Pseudomonas aeruginosa PA4703 – TfoX C-terminal domain-containing protein [Q9HV94]

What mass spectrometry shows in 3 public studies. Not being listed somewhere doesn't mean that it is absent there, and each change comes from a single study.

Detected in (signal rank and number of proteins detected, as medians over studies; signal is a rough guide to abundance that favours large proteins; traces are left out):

cultured cells: #2500 of 4000 (2 studies, 2400 to 2700)

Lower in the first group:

oxaborole-resistant mutant 5 vs wild type [Pseudomonas aeruginosa cultured in LB medium to early stationary phase]: 3.2x (n=4)
oxaborole-resistant mutant 7 vs wild type [Pseudomonas aeruginosa cultured in LB medium to early stationary phase]: 2.3x (n=4)
oxaborole-resistant mutant 10 vs wild type [Pseudomonas aeruginosa cultured in LB medium to early stationary phase]: 7.1x (n=4)
oxaborole-resistant mutant 11 vs wild type [Pseudomonas aeruginosa cultured in LB medium to early stationary phase]: quantified only in Wild type (n=4)